# 2-Acetamidophenol sulfate

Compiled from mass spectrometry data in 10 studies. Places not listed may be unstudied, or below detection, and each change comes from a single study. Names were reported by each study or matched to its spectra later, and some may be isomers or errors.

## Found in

- blood plasma (Homo sapiens); 5 studies
- urine (Homo sapiens); 2 studies
- feces (Mus musculus); 1 study
- cecum (Mus musculus with Escherichia coli); 1 study
- proximal small intestine contents (Mus musculus); 1 study
- mid small intestine contents (Mus musculus); 1 study
- distal small intestine contents (Mus musculus); 1 study
- blood plasma (Rattus norvegicus); 1 study

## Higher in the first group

- saline placebo infusion 71 h vs before infusion [blood plasma of healthy adults with overweight or obesity]: 3.1-fold (n=10)
- 4-day vegetarian diet vs habitual omnivorous diet [blood plasma of healthy omnivorous adult women]: 3.6-fold (n=35)
- amoxicillin vs vehicle [luminal contents of the cecum of C57BL/6 mice]: 6.1-fold (n=6)
- amoxicillin vs vehicle [luminal contents of the colon of C57BL/6 mice]: 4.2-fold (n=5)
- 4-day vegetarian diet vs habitual omnivorous diet [urine of healthy omnivorous adult women]: 2.2-fold (n=35)

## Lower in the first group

- obesity without neuropathy vs lean controls [blood plasma of obese adults vs blood plasma of lean adults without neuropathy]: 2-fold (n=43)